GRIPAP1 (GRIP1 associated protein 1), Macaca fascicularis

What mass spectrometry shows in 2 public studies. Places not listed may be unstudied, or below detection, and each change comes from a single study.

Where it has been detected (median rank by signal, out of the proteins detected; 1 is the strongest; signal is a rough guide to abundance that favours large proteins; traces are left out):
- cerebral cortex | rank 1100 of 5300 (1 study)
- spinal cord | rank 1500 of 5200 (1 study)

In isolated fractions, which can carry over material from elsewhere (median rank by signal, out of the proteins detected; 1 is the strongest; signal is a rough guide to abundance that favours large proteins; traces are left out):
- cerebral cortex, synaptosomes | rank 920 of 7900 (1 study)